== Secretory carrier-associated membrane protein (Scamp2), Mesocricetus auratus ==

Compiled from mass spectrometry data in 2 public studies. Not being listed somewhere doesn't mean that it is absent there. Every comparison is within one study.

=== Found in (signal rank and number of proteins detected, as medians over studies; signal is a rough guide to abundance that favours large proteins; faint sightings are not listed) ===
BHK-21 cells; no. 2500 of 7000 (1 study)
inferior colliculus; no. 3500 of 5000 (1 study)

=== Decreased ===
hamster BHK-21 fibroblast cells; 4 °C cold exposure vs 37 °C: 1.5-fold (n=4)